## Elp3 knockout versus control in mouse EPP2 pancreatic cancer cells

Elp3 was knocked out in mouse EPP2 pancreatic cancer cells by doxycycline induction of Cas9 for 4 days in cells carrying an Elp3 guide RNA. Cells with a control guide served as the comparison, and both were treated with DMSO for 40 hours. Elp3 is the catalytic subunit of the Elongator complex, which modifies uridine 34 in the anticodon of several tRNAs to support decoding of AAA, CAA and GAA codons.

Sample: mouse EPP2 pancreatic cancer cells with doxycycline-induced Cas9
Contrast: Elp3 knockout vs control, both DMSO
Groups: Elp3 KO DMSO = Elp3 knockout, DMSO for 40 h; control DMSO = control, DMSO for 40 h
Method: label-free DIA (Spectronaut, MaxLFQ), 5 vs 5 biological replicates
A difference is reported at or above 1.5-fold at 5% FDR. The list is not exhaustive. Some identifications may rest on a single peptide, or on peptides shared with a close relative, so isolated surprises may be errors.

Of 7595 proteins compared, 264 were higher and 149 lower in “Elp3 KO DMSO” than in “control DMSO”.

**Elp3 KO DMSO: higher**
gene_name	protein	fold	replicates_agreeing
Anxa8	Annexin A8	6×	5/5
Aldh1l2	Mitochondrial 10-formyltetrahydrofolate dehydrogenase	6×	5/5
Col18a1	Collagen alpha-1(XVIII) chain	5.7×	5/5
Gda	Guanine deaminase	5.2×	3/3
Col15a1	Collagen alpha-1(XV) chain	4.9×	3/3
Adh7	All-trans-retinol dehydrogenase [NAD(+)] ADH7	4.6×	5/5
Tagln	Transgelin	4.6×	2/2
Pcdh1	Protocadherin 1	4.6×	2/2
Ugt1a7	UDP-glucuronosyltransferase 1A7	4.3×	5/5
Acot2	Acyl-coenzyme A thioesterase 2, mitochondrial	4.2×	5/5
Cth	Cystathionine gamma-lyase	4.2×	5/5
Acta2	Actin, aortic smooth muscle	4×	5/5
Tbc1d2	TBC1 domain family member 2A	4×	4/4
Xdh	Xanthine dehydrogenase/oxidase	3.9×	5/5
Ugt1a6	UDP-glucuronosyltransferase 1A6	3.7×	5/5
Peg10	Retrotransposon-derived protein PEG10	3.7×	5/5
Kctd12	BTB/POZ domain-containing protein KCTD12	3.7×	5/5
Col3a1	Collagen alpha-1(III) chain	3.6×	5/5
Scarb2	Lysosome membrane protein 2	3.6×	5/5
Ehd3	EH domain-containing protein 3	3.2×	4/4
Ube2q2l	RIKEN cDNA E330021D16 gene	3.1×	4/4
Casp1	Caspase-1	3.1×	4/4
Slc7a11	Cystine/glutamate transporter	3×	5/5
Nptx1	Neuronal pentraxin-1	2.9×	3/3
Lgals7	Galectin-7	2.9×	5/5
Pck2	Phosphoenolpyruvate carboxykinase [GTP], mitochondrial	2.9×	5/5
Fhl1	Four and a half LIM domains protein 1	2.8×	5/5
Synpo	Synaptopodin	2.8×	5/5
Gpt2	Alanine aminotransferase 2	2.8×	5/5
Psph	Phosphoserine phosphatase	2.7×	5/5
Selenoh	Selenoprotein H	2.7×	5/5
Fbln2	Fibulin-2	2.6×	5/5
Hexa	Beta-hexosaminidase subunit alpha	2.5×	5/5
Rcn3	Reticulocalbin-3	2.5×	5/5
Eif4a2	Eukaryotic initiation factor 4A-II	2.5×	5/5
Cav1	Caveolin-1	2.4×	5/5
Antxr2	Anthrax toxin receptor 2	2.4×	5/5
Serpinb2	Plasminogen activator inhibitor 2, macrophage	2.4×	5/5
Fam110c	Protein FAM110C	2.3×	5/5
Tm4sf1	Transmembrane 4 L6 family member 1	2.3×	3/3
Endod1	Endonuclease domain-containing 1 protein	2.3×	5/5
Gch1	GTP cyclohydrolase 1	2.3×	4/4
Pycr1	Pyrroline-5-carboxylate reductase 1, mitochondrial	2.2×	5/5
Prph	Peripherin	2.2×	5/5
Col5a1	Collagen alpha-1(V) chain	2.2×	5/5
Rem1	GTP-binding protein REM 1	2.2×	4/4
Spp1	Osteopontin	2.2×	5/5
Gpx1	Glutathione peroxidase 1	2.2×	5/5
Htra1	Serine protease HTRA1	2.2×	5/5
Cavin2	Caveolae-associated protein 2	2.1×	5/5
Col1a1	Collagen alpha-1(I) chain	2.1×	5/5
ENSEMBL:ENSBTAP00000037665	taurus) similar to Pregnancy zone protein, partial	2.1×	4/5
Glce	D-glucuronyl C5-epimerase	2.1×	5/5
Dhrs7	Dehydrogenase/reductase SDR family member 7	2.1×	5/5
Calu	Calumenin	2.1×	5/5
Cthrc1	Collagen triple helix repeat-containing protein 1	2.1×	5/5
Ncam1	Neural cell adhesion molecule 1	2.1×	5/5
Asns	Asparagine synthetase [glutamine-hydrolyzing]	2.1×	5/5
F2rl1	Proteinase-activated receptor 2	2.1×	4/5
Cdr2l	Cerebellar degeneration-related protein 2-like	2.1×	5/5
Pon2	Serum paraoxonase/arylesterase 2	2.1×	5/5
Cavin4	Caveolae-associated protein 4	2×	5/5
Pcdh19	Protocadherin-19	2×	5/5
Aars1	Alanine--tRNA ligase, cytoplasmic	2×	5/5
Itpr2	Inositol 1,4,5-trisphosphate-gated calcium channel ITPR2	2×	5/5
Niban1	Protein Niban 1	2×	5/5
Egr1	Early growth response protein 1	2×	3/3
Sphk1	Sphingosine kinase 1	2×	5/5
Dhrs9	Dehydrogenase/reductase SDR family member 9	2×	3/3
Ptp4a1	Protein tyrosine phosphatase type IVA 1	2×	4/5
Col4a1	Collagen alpha-1(IV) chain	2×	5/5
Akr1a1	Aldo-keto reductase family 1 member A1	2×	5/5
Phlpp1	PH domain leucine-rich repeat-containing protein phosphatase 1	2×	5/5
Tpbg	Trophoblast glycoprotein	2×	5/5
Cnpy2	Protein canopy homolog 2	1.9×	5/5
Flrt2	Leucine-rich repeat transmembrane protein FLRT2	1.9×	5/5
Slc35d1	Nucleotide sugar transporter SLC35D1	1.9×	5/5
Naaa	N-acylethanolamine-hydrolyzing acid amidase	1.9×	5/5
Plec	Plectin	1.9×	5/5
Uggt2	UDP-glucose glycoprotein glucosyltransferase 2	1.9×	5/5
Itgb7	Integrin beta-7	1.9×	5/5
Uap1l1	UDP-N-acetylhexosamine pyrophosphorylase-like protein 1	1.9×	5/5
Ass1	Argininosuccinate synthase	1.9×	5/5
Crip1	Cysteine-rich protein 1	1.9×	5/5
Cyb5r1	NADH-cytochrome b5 reductase 1	1.9×	5/5
Sqor	Sulfide:quinone oxidoreductase, mitochondrial	1.9×	5/5
Abtb3	Ankyrin repeat- and BTB/POZ domain-containing protein 3	1.9×	5/5
Evc	EvC complex member EVC	1.9×	4/4
Baiap2l1	BAR/IMD domain-containing adapter protein 2-like 1	1.9×	5/5
Bcat1	Branched-chain-amino-acid aminotransferase, cytosolic	1.9×	5/5
Txndc2	Thioredoxin domain-containing protein 2	1.9×	4/4
Arsk	Arylsulfatase K	1.9×	5/5
Nceh1	Neutral cholesterol ester hydrolase 1	1.8×	5/5
Slit2	Slit homolog 2 protein	1.8×	5/5
Aldh3a2	Aldehyde dehydrogenase family 3 member A2	1.8×	5/5
Ca13	Carbonic anhydrase 13	1.8×	5/5
Fem1aa	Protein fem-1 homolog A-A	1.8×	5/5
Rnaset2a/Rnaset2b	Ribonuclease T2-A	1.8×	5/5
Slc3a2	Amino acid transporter heavy chain SLC3A2	1.8×	5/5
Gpx4	Phospholipid hydroperoxide glutathione peroxidase GPX4	1.8×	5/5
Mtch1	Mitochondrial carrier homolog 1	1.8×	5/5
Egr3	Early growth response protein 3	1.8×	5/5
Tmem222	Transmembrane protein 222	1.8×	5/5
Vwa5a	von Willebrand factor A domain-containing protein 5A	1.8×	5/5
Irs1	Insulin receptor substrate 1	1.8×	5/5
Stat1	Signal transducer and activator of transcription 1	1.8×	5/5
Tpm4	Tropomyosin alpha-4 chain	1.8×	5/5
Timp1	Metalloproteinase inhibitor 1	1.8×	4/5
Serpinb6	Serpin B6	1.8×	5/5
Trim16	Tripartite motif-containing protein 16	1.8×	5/5
Gsdmd	Gasdermin-D	1.8×	5/5
Selenos	Selenoprotein S	1.8×	5/5
Itpripl2	Inositol 1,4,5-trisphosphate receptor-interacting protein-like 2	1.8×	5/5
Csrp2	Cysteine and glycine-rich protein 2	1.8×	5/5
Dynlt3	Dynein light chain Tctex-type 3	1.8×	5/5
Ccndbp1	Cyclin-D1-binding protein 1	1.8×	5/5
Mea1	Male-enhanced antigen 1	1.8×	4/4
Arhgap6	Rho GTPase-activating protein 6	1.8×	5/5
Serpinh1	Serpin H1	1.8×	5/5
C9orf72	Guanine nucleotide exchange factor C9orf72 homolog	1.8×	5/5
Ap3m2	AP-3 complex subunit mu-2	1.7×	4/4
Tln2	Talin-2	1.7×	5/5
Tnc	Tenascin	1.7×	5/5
Ahnak2	AHNAK nucleoprotein 2	1.7×	5/5
Arg1	Arginase-1	1.7×	5/5
Ggact	Gamma-glutamylaminecyclotransferase	1.7×	5/5
Slc1a5	Neutral amino acid transporter B(0)	1.7×	5/5
Nqo2	Ribosyldihydronicotinamide dehydrogenase [quinone]	1.7×	5/5
Cr1l	Complement component receptor 1-like protein	1.7×	5/5
Cdh2	Cadherin-2	1.7×	5/5
Anxa3	Annexin A3	1.7×	5/5
Piezo1	Piezo-type mechanosensitive ion channel component 1	1.7×	5/5
Esyt1	Extended synaptotagmin-1	1.7×	5/5
Rcn2	Reticulocalbin-2	1.7×	5/5
Gpnmb	Transmembrane glycoprotein NMB	1.7×	5/5
Serpinf1	Pigment epithelium-derived factor	1.7×	5/5
Poglut3	Protein O-glucosyltransferase 3	1.7×	5/5
Pakap	PALM2-AKAP2 fusion protein	1.7×	5/5
Znf428	Zinc finger protein 428	1.7×	5/5
Alg1	Chitobiosyldiphosphodolichol beta-mannosyltransferase	1.7×	5/5
Suox	Sulfite oxidase, mitochondrial	1.7×	5/5
Errfi1	ERBB receptor feedback inhibitor 1	1.7×	5/5
Cd44	CD44 antigen	1.7×	5/5
Dnaaf9	Dynein axonemal assembly factor 9	1.7×	5/5
Pcbd2	Pterin-4-alpha-carbinolamine dehydratase 2	1.7×	4/5
Ccnd1	G1/S-specific cyclin-D1	1.7×	5/5
Elavl2/Elavl4	ELAV-like protein 2	1.7×	5/5
Gpat3	Glycerol-3-phosphate acyltransferase 3	1.7×	4/5
Skt	Sickle tail protein	1.7×	5/5
Sars1	Serine--tRNA ligase, cytoplasmic	1.7×	5/5
Aga	N(4)-(beta-N-acetylglucosaminyl)-L-asparaginase	1.7×	5/5
Dpy19l1	Protein C-mannosyl-transferase DPY19L1	1.7×	5/5
Rdh10	Retinol dehydrogenase 10	1.7×	5/5
Cast	Calpastatin	1.7×	5/5
Slc50a1	Sugar transporter SWEET1	1.7×	5/5
Iah1	Isoamyl acetate-hydrolyzing esterase 1 homolog	1.7×	5/5
Vat1	Synaptic vesicle membrane protein VAT-1 homolog	1.7×	5/5
Slc7a5	Large neutral amino acids transporter small subunit 1	1.7×	5/5
Tars1	Threonine--tRNA ligase 1, cytoplasmic	1.7×	5/5
Reep3	Receptor expression-enhancing protein 3	1.7×	5/5
Ppm1l	Protein phosphatase 1L	1.7×	5/5
Aldh18a1	Delta-1-pyrroline-5-carboxylate synthase	1.7×	5/5
Angptl2	Angiopoietin-related protein 2	1.6×	5/5
Tmem19	Transmembrane protein 19	1.6×	5/5
Arf2	ADP-ribosylation factor 2	1.6×	5/5
Fez1	Fasciculation and elongation protein zeta-1	1.6×	5/5
Cars1	Cysteine--tRNA ligase, cytoplasmic	1.6×	5/5
Trim65	E3 ubiquitin-protein ligase TRIM65	1.6×	5/5
Ankh	Mineralization regulator ANKH	1.6×	4/5
Palld	Palladin	1.6×	5/5
Fhl2	Four and a half LIM domains protein 2	1.6×	5/5
Cgnl1	Cingulin-like protein 1	1.6×	5/5
Cox16	Cytochrome c oxidase assembly protein COX16 homolog, mitochondrial	1.6×	5/5
Osbpl6	Oxysterol-binding protein-related protein 6	1.6×	5/5
Cnn2	Calponin-2	1.6×	5/5
Nars1	Asparagine--tRNA ligase, cytoplasmic	1.6×	5/5
Gars1	Glycine--tRNA ligase	1.6×	5/5
Aldh4a1	Delta-1-pyrroline-5-carboxylate dehydrogenase, mitochondrial	1.6×	5/5
Tmem68	DGAT1/2-independent enzyme synthesizing storage lipids	1.6×	5/5
Slc25a46	Mitochondrial outer membrane protein SLC25A46	1.6×	5/5
ENSEMBL:ENSBTAP00000016046	taurus) similar to fibulin-1 C isoform 1	1.6×	5/5
Lclat1	Lysocardiolipin acyltransferase 1	1.6×	5/5
Nadk	NAD kinase	1.6×	5/5
Esyt2	Extended synaptotagmin-2	1.6×	5/5
Sh3bgrl3	SH3 domain-binding glutamic acid-rich-like protein 3	1.6×	5/5
Pofut2	GDP-fucose protein O-fucosyltransferase 2	1.6×	5/5
Slc44a1	Choline transporter-like protein 1	1.6×	5/5
Sgpl1	Sphingosine-1-phosphate lyase 1	1.6×	5/5
Retreg2	Reticulophagy regulator 2	1.6×	5/5
Sco2	Protein SCO2 homolog, mitochondrial	1.6×	5/5
Mocs2	Molybdopterin synthase catalytic subunit	1.6×	5/5
Alcam	CD166 antigen	1.6×	5/5
Lonp1	Lon protease homolog, mitochondrial	1.6×	5/5
Vim	Vimentin	1.6×	4/5
Wdr13	WD repeat-containing protein 13	1.6×	5/5
Sec61g	Protein transport protein Sec61 subunit gamma	1.6×	5/5
Sdf4	45 kDa calcium-binding protein	1.6×	5/5
Dnajc25	DnaJ homolog subfamily C member 25	1.6×	5/5
Cpeb4	Cytoplasmic polyadenylation element-binding protein 4	1.6×	5/5
Sh3bgrl	Adapter Sh3bgrl	1.6×	5/5
Klf4	Krueppel-like factor 4	1.6×	5/5
Tmcc3	Transmembrane and coiled-coil domain protein 3	1.6×	5/5
Lpcat2	Lysophosphatidylcholine acyltransferase 2	1.6×	5/5
Sipa1l3	Signal-induced proliferation-associated 1-like protein 3	1.6×	5/5
Ehd2	EH domain-containing protein 2	1.6×	5/5
Calcrl	Calcitonin gene-related peptide type 1 receptor	1.6×	5/5
Map6	Microtubule-associated protein 6	1.6×	5/5
Cavin1	Caveolae-associated protein 1	1.6×	5/5
Micall1	MICAL-like protein 1	1.6×	5/5
Mfsd10	Major facilitator superfamily domain-containing protein 10	1.6×	5/5
Slc1a4	Neutral amino acid transporter A	1.6×	5/5
Fndc3b	Fibronectin type III domain-containing protein 3B	1.6×	5/5
Traf5	TNF receptor-associated factor 5	1.6×	5/5
Slc39a11	Zinc transporter ZIP11	1.6×	5/5
Gxylt2	Glucoside xylosyltransferase 2	1.6×	5/5
Golt1b	Vesicle transport protein GOT1B	1.5×	5/5
Ilvbl	2-hydroxyacyl-CoA lyase 2	1.5×	5/5
Mlkl	Mixed lineage kinase domain-like protein	1.5×	5/5
Ptp4a2	Protein tyrosine phosphatase type IVA 2	1.5×	5/5
Upp1	Uridine phosphorylase 1	1.5×	5/5
Capn2	Calpain-2 catalytic subunit	1.5×	5/5
Atl3	Atlastin-3	1.5×	5/5
Lamp2	Lysosome-associated membrane glycoprotein 2	1.5×	5/5
Selenot	Thioredoxin reductase-like selenoprotein T	1.5×	5/5
Rcn1	Reticulocalbin-1	1.5×	5/5
Znf622	Cytoplasmic 60S subunit biogenesis factor ZNF622	1.5×	5/5
Abcg2	Broad substrate specificity ATP-binding cassette transporter ABCG2	1.5×	4/5
Farp2	FERM, ARHGEF and pleckstrin domain-containing protein 2	1.5×	4/5
Plin2	Perilipin-2	1.5×	5/5
Dab2	Disabled homolog 2	1.5×	5/5
Prrc1	Protein PRRC1	1.5×	5/5
Rbm47	RNA-binding protein 47	1.5×	5/5
Sgk3	Serine/threonine-protein kinase Sgk3	1.5×	4/4
Sh3kbp1	SH3 domain-containing kinase-binding protein 1	1.5×	5/5
Map3k6	Mitogen-activated protein kinase kinase kinase 6	1.5×	5/5
P3h4	Endoplasmic reticulum protein SC65	1.5×	5/5
2200002D01Rik	RIKEN cDNA 2200002D01 gene	1.5×	5/5
Cchcr1	Coiled-coil alpha-helical rod protein 1	1.5×	5/5
St3gal6	Type 2 lactosamine alpha-2,3-sialyltransferase	1.5×	5/5
Tpm3-rs7	Tropomyosin 3, related sequence 7	1.5×	5/5
Jup	Junction plakoglobin	1.5×	5/5
Nucb2	Nucleobindin-2	1.5×	5/5
Selenoo	Protein adenylyltransferase SelO, mitochondrial	1.5×	5/5
Pepd	Xaa-Pro dipeptidase	1.5×	5/5
Abhd14b	Putative protein-lysine deacylase ABHD14B	1.5×	5/5
Plau	Urokinase-type plasminogen activator	1.5×	5/5
Myof	Myoferlin	1.5×	5/5
Fkbp10	Peptidyl-prolyl cis-trans isomerase FKBP10	1.5×	5/5
Pla2g4a	Cytosolic phospholipase A2	1.5×	5/5
Scpep1	Retinoid-inducible serine carboxypeptidase	1.5×	5/5
Jun	Transcription factor Jun	1.5×	5/5
Arhgap1	Rho GTPase-activating protein 1	1.5×	5/5
Lars1	Leucine--tRNA ligase, cytoplasmic	1.5×	5/5
Sephs2	Selenide, water dikinase 2	1.5×	5/5
Diaph2	Protein diaphanous homolog 2	1.5×	5/5
Tmppe	Transmembrane protein with metallophosphoesterase domain	1.5×	5/5
Ppp3ca	Protein phosphatase 3 catalytic subunit alpha	1.5×	5/5

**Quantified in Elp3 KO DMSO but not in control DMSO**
gene_name	protein_name	replicates_detected
Rhbdd1	Rhomboid-related protein 4	5/5
Enpp7/Enpp4	Ectonucleotide pyrophosphatase/phosphodiesterase family member 7	4/5
Faah	Fatty-acid amide hydrolase 1	4/5
Xaf1	XIAP-associated factor 1	4/5
Tmco3	Transmembrane and coiled-coil domain-containing protein 3	5/5
Tgfb1i1	Transforming growth factor beta-1-induced transcript 1 protein	5/5
Dynap	Dynactin associated protein	5/5

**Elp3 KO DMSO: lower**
symbol	name	fold	replicates_agreeing
Elp3	Elongator complex protein 3	7.3×	5/5
Ly6c1	Lymphocyte antigen 6C1	3.6×	5/5
Lrrc58	Leucine-rich repeat-containing protein 58	3.4×	5/5
Haghl	Hydroxyacylglutathione hydrolase-like protein	3.2×	5/5
Ivns1abp	Influenza virus NS1A-binding protein homolog	2.8×	5/5
Mutyh	Adenine DNA glycosylase	2.8×	5/5
Lpin1	Phosphatidate phosphatase LPIN1	2.8×	4/5
Hspb1	Heat shock protein beta-1	2.6×	5/5
Elp2	Elongator complex protein 2	2.5×	5/5
Idi1	Isopentenyl-diphosphate Delta-isomerase 1	2.4×	5/5
Srek1ip1	Protein SREK1IP1	2.4×	5/5
Mki67	Proliferation marker protein Ki-67	2.3×	5/5
Nucks1	Nuclear ubiquitous casein and cyclin-dependent kinase substrate 1	2.3×	4/5
Trit1	tRNA dimethylallyltransferase	2.3×	5/5
Marcksl1	MARCKS-related protein	2.2×	5/5
Bmi1	Polycomb complex protein BMI-1	2.1×	4/5
Adss1	Adenylosuccinate synthetase isozyme 1	2.1×	5/5
Tst	Thiosulfate sulfurtransferase	2.1×	5/5
Ubl7	Ubiquitin-like protein 7	2×	5/5
Apbb1	Amyloid beta precursor protein binding family B member 1	2×	5/5
Gls2	Glutaminase liver isoform, mitochondrial	2×	5/5
Fdps	Farnesyl pyrophosphate synthase	2×	4/5
Procr	Endothelial protein C receptor	2×	4/4
Rilpl2	RILP-like protein 2	2×	5/5
Alg13	UDP-N-acetylglucosamine transferase subunit ALG13	2×	5/5
Eif5	Eukaryotic translation initiation factor 5	1.9×	5/5
Jpt1	Jupiter microtubule associated homolog 1	1.9×	5/5
Pold3	DNA polymerase delta subunit 3	1.9×	5/5
Uqcc3	Ubiquinol-cytochrome-c reductase complex assembly factor 3	1.9×	4/4
Pmvk	Phosphomevalonate kinase	1.9×	4/5
Pcsk9	Proprotein convertase subtilisin/kexin type 9	1.9×	5/5
Nudt15	Nucleotide triphosphate diphosphatase NUDT15	1.9×	5/5
Mpnd	MPN domain-containing protein	1.9×	5/5
Grpel2	GrpE protein homolog 2, mitochondrial	1.9×	5/5
Rnf5	E3 ubiquitin-protein ligase RNF5	1.8×	4/5
Tceanc2	Transcription elongation factor A N-terminal and central domain-containing protein 2	1.8×	5/5
Timm13	Mitochondrial import inner membrane translocase subunit Tim13	1.8×	5/5
Znf703	Zinc finger protein 703	1.8×	5/5
Haus2	HAUS augmin-like complex subunit 2	1.8×	5/5
Fads2	Acyl-CoA 6-desaturase	1.8×	5/5
Aspm	Abnormal spindle-like microcephaly-associated protein homolog	1.8×	5/5
Foxc1	Forkhead box protein C1	1.8×	5/5
Tfap2a	Transcription factor AP-2-alpha	1.8×	5/5
Ndufaf6	NADH dehydrogenase (ubiquinone) complex I, assembly factor 6	1.8×	5/5
Slc16a3	Monocarboxylate transporter 4	1.8×	5/5
Mettl26	Methyltransferase-like 26	1.8×	5/5
Nat10	RNA cytidine acetyltransferase	1.8×	5/5
Zfp292	Zinc finger protein 292	1.8×	5/5
Fancc	Fanconi anemia group C protein homolog	1.8×	5/5
Ccdc191	Coiled-coil domain containing 191	1.8×	5/5
Msmo1	Methylsterol monooxygenase 1	1.8×	5/5
Nherf2	Na(+)/H(+) exchange regulatory cofactor NHE-RF2	1.8×	5/5
Eif3j1	Eukaryotic translation initiation factor 3 subunit J-A	1.7×	5/5
Arrb1	Beta-arrestin-1	1.7×	5/5
Kdm5c	Lysine-specific demethylase 5C	1.7×	5/5
Arl6ip6	ADP-ribosylation factor-like protein 6-interacting protein 6	1.7×	5/5
Gas1	Growth arrest-specific protein 1	1.7×	5/5
Zfp395	Zinc finger protein 395	1.7×	4/5
Mis18bp1	Mis18-binding protein 1	1.7×	5/5
Bdh1	D-beta-hydroxybutyrate dehydrogenase, mitochondrial	1.7×	5/5
Birc5	Baculoviral IAP repeat-containing protein 5	1.7×	5/5
Spc24	Kinetochore protein Spc24	1.7×	5/5
Acat2	Acetyl-CoA acetyltransferase, cytosolic	1.7×	4/5
Utp11	Probable U3 small nucleolar RNA-associated protein 11	1.7×	5/5
Sil1	Nucleotide exchange factor SIL1	1.7×	5/5
Dlgap5	Disks large-associated protein 5	1.7×	5/5
Greb1l	GREB1-like protein	1.7×	5/5
Ift22	Intraflagellar transport protein 22 homolog	1.7×	5/5
Clk3	Dual specificity protein kinase CLK3	1.7×	5/5
Dhx40	Probable ATP-dependent RNA helicase DHX40	1.7×	5/5
Ccdc85c	Coiled-coil domain-containing protein 85C	1.7×	5/5
Nherf1	Na(+)/H(+) exchange regulatory cofactor NHE-RF1	1.7×	4/5
Ubxn1	UBX domain-containing protein 1	1.7×	4/5
Ube2c	Ubiquitin-conjugating enzyme E2 C	1.7×	5/5
Usp45	Ubiquitin carboxyl-terminal hydrolase 45	1.7×	5/5
Rex1bd	Required for excision 1-B domain-containing protein	1.7×	5/5
Bcl9l	B-cell CLL/lymphoma 9-like protein	1.7×	5/5
Frg1	Protein FRG1	1.7×	5/5
Mix23	Protein MIX23	1.6×	5/5
Fdft1	Squalene synthase	1.6×	5/5
Sapcd2	Suppressor APC domain-containing protein 2	1.6×	5/5
Zfc3h1	Zinc finger, C3H1-type containing	1.6×	5/5
Srrm1	Serine/arginine repetitive matrix protein 1	1.6×	5/5
Cwc27	Spliceosome-associated protein CWC27 homolog	1.6×	5/5
Zfp930	Zinc finger protein 930	1.6×	5/5
Nrm	Nurim	1.6×	5/5
Cdc45	Cell division control protein 45 homolog	1.6×	5/5
Gm6489	Predicted gene 6489	1.6×	4/4
Esr1	Estrogen receptor	1.6×	5/5
Cand2	Cullin-associated NEDD8-dissociated protein 2	1.6×	4/5
Srsf9	Serine/arginine-rich splicing factor 9	1.6×	5/5
Pnn	Pinin	1.6×	5/5
Nudt16l1	Tudor-interacting repair regulator protein	1.6×	5/5
Cfap36	Cilia- and flagella-associated protein 36	1.6×	5/5
Stard4	StAR-related lipid transfer protein 4	1.6×	5/5
Paox	Peroxisomal N(1)-acetyl-spermine/spermidine oxidase	1.6×	5/5
Pfdn6	Prefoldin subunit 6	1.6×	5/5
Acsl3	Fatty acid CoA ligase Acsl3	1.6×	5/5
Prr11	Proline-rich protein 11	1.6×	5/5
Bud13	BUD13 homolog	1.6×	5/5
Dda1	DET1- and DDB1-associated protein 1	1.6×	5/5
Anp32a	Acidic leucine-rich nuclear phosphoprotein 32 family member A	1.6×	5/5
Cyc1	Cytochrome c1, heme protein, mitochondrial	1.6×	5/5
Ndc80	Kinetochore protein NDC80 homolog	1.6×	5/5
Tor1aip2	Torsin-1A-interacting protein 2	1.6×	5/5
Hnrnpdl	Heterogeneous nuclear ribonucleoprotein D-like	1.6×	5/5
Slc25a1	Tricarboxylate transport protein, mitochondrial	1.6×	4/5
Rad51ap1	RAD51-associated protein 1	1.6×	5/5
Tet3	Methylcytosine dioxygenase TET3	1.6×	5/5
Uqcr10	Cytochrome b-c1 complex subunit 9	1.6×	5/5
Terf1	Telomeric repeat-binding factor 1	1.6×	5/5
Rcor2	REST corepressor 2	1.6×	5/5
Lztfl1	Leucine zipper transcription factor-like protein 1	1.6×	5/5
Clk4	Dual specificity protein kinase CLK4	1.6×	5/5
Sgo2a	Shugoshin 2A	1.6×	5/5
Them6	Protein THEM6	1.6×	5/5
Vdac2	Non-selective voltage-gated ion channel VDAC2	1.6×	5/5
Twnk	Twinkle mtDNA helicase	1.6×	5/5
Kif2c	Kinesin-like protein KIF2C	1.6×	5/5
Prp4k	Serine/threonine-protein kinase PRP4 homolog	1.6×	5/5
Vdac1	Non-selective voltage-gated ion channel VDAC1	1.6×	5/5
Stmn1	Stathmin	1.5×	4/5
Dzip3	E3 ubiquitin-protein ligase DZIP3	1.5×	4/5
Zfp958	Zinc finger protein 958	1.5×	5/5
Nifk	MKI67 FHA domain-interacting nucleolar phosphoprotein	1.5×	5/5
Cdca3	Cell division cycle-associated protein 3	1.5×	5/5
Rps6ka1	Ribosomal protein S6 kinase alpha-1	1.5×	5/5
Phb1	Prohibitin 1	1.5×	5/5
Ift52	Intraflagellar transport protein 52 homolog	1.5×	5/5
Nol7	U3 small nucleolar RNA-associated protein NOL7	1.5×	5/5
Atp6v1f	V-type proton ATPase subunit F	1.5×	5/5
Rpgrip1l	Protein fantom	1.5×	5/5
Zfand5	AN1-type zinc finger protein 5	1.5×	5/5
Phykpl	5-phosphohydroxy-L-lysine phospho-lyase	1.5×	5/5
Ubxn7	UBX domain-containing protein 7	1.5×	5/5
Airim	AFG2-interacting ribosome maturation factor	1.5×	5/5
Lig4	DNA ligase 4	1.5×	5/5
Kif11	Kinesin-like protein KIF11	1.5×	5/5
Rsl1d1	Ribosomal L1 domain-containing protein 1	1.5×	5/5
Pfdn5	Prefoldin subunit 5	1.5×	5/5
Ca5b	Carbonic anhydrase 5B, mitochondrial	1.5×	4/4
Dnajc15	DnaJ homolog subfamily C member 15	1.5×	5/5
Sqle	Squalene monooxygenase	1.5×	5/5
Pfdn2	Prefoldin subunit 2	1.5×	5/5
Scnm1	Sodium channel modifier 1	1.5×	4/5
Ube2g1	Ubiquitin-conjugating enzyme E2 G1	1.5×	5/5
Dnajc9	DnaJ homolog subfamily C member 9	1.5×	5/5
Ssbp4	Single stranded DNA binding protein 4	1.5×	5/5
Ska3	SKA complex subunit 3	1.5×	5/5

Elp3 is strongly reduced, and the Elongator subunit Elp2 also falls. Several classic amino-acid stress-response targets rise, including Aldh1l2, Cth, Slc7a11, Pck2 and Gpt2. Proliferation-linked proteins such as Mki67 are modestly lower.